**C39E9.8 – DUF19 domain-containing protein in Caenorhabditis elegans**

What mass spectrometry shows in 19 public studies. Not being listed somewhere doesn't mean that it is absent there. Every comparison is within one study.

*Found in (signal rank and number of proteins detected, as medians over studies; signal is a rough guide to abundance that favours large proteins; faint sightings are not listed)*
adult worm	no. 390 of 1900 (1 study)
whole body	no. 1100 of 5100 (5 studies, 830 to 2200)
whole animal	no. 1300 of 4700 (4 studies, 1000 to 2000)
young adult	no. 2500 of 5200 (2 studies, 2100 to 2800)
whole organism	no. 2400 of 4500 (5 studies, 1100 to 2500)

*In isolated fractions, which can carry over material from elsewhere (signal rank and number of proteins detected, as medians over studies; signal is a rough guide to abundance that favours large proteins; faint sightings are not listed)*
whole-animal lysate, soluble fraction	no. 980 of 4000 (1 study)

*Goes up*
adult day 10 vs adult day 1 [single whole adult Caenorhabditis elegans worms]: 13x (n=10)
adult day 5 vs adult day 1 [single whole adult Caenorhabditis elegans worms]: 11x (n=11)
mobility class C vs mobility class A [single whole aged Caenorhabditis elegans worms]: 1.5x (n=10)
mobility class C vs mobility class B [single whole aged Caenorhabditis elegans worms]: 1.6x (n=10)
day 15 vs day 1 of adulthood, wild type [whole adult C. elegans worms]: 1.6x (n=4)
daf-2(e1370) vs wild type, both at day 15 of adulthood [whole adult C. elegans worms]: 1.9x (n=4)

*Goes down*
200 µg/mL silica nanoparticles vs water mock control [whole 4-day-old adult Caenorhabditis elegans EG1285 unc-47p::GFP GABAergic reporter worms]: 2x (n=6)